# Caenorhabditis elegans psf-2 – Probable DNA replication complex GINS protein PSF2

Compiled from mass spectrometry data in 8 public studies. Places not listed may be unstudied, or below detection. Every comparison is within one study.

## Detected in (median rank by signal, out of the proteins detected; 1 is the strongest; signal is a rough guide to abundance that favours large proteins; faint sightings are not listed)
* embryo	#1200 of 1900 (1 study)
* whole organism	#2500 of 4800 (2 studies)
* whole body	#3000 of 5700 (2 studies, 2800 to 3200)
* whole animal	#3300 of 6000 (1 study)
* young adult	#3400 of 5400 (1 study)

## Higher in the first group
* 200 µg/mL silica nanoparticles vs water mock control [whole 4-day-old adult Caenorhabditis elegans EG1285 unc-47p::GFP GABAergic reporter worms]: 2x (n=6)